# I1KSP9 – ACT domain-containing protein in Glycine max

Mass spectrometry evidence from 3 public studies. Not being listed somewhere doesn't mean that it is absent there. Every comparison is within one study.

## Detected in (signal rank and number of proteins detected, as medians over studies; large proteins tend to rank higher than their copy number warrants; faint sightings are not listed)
* seed  no. 2200 of 3500 (1 study)
* alternative protein food  no. 2700 of 4300 (1 study)

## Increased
* low phosphate vs high phosphate [first trifoliate leaves of soybean (Williams 82) seedlings grown hydroponically]: 2.1-fold (n=3)